Trypanosoma cruzi TCDM_00682 (Sister chromatid cohesion protein)

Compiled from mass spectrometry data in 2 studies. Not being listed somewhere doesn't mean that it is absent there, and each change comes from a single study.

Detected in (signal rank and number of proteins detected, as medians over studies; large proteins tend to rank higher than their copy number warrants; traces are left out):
- cultured cells | no. 750 of 3400 (2 studies, 650 to 860)
- cultured cells (Trypanosoma cruzi with Rattus norvegicus) | no. 730 of 3100 (1 study)

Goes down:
- metacyclic trypomastigotes vs epimastigotes — Trypanosoma cruzi Sylvio X10 metacyclic trypomastigotes purified from culture vs Trypanosoma cruzi Sylvio X10 epimastigotes from axenic culture — 2.7× (n=4)
- cell-derived trypomastigotes vs epimastigotes — Trypanosoma cruzi Sylvio X10 cell culture-derived trypomastigotes from infected H9-C2 cardiomyocyte cultures vs Trypanosoma cruzi Sylvio X10 epimastigotes from axenic culture — 2× (n=4)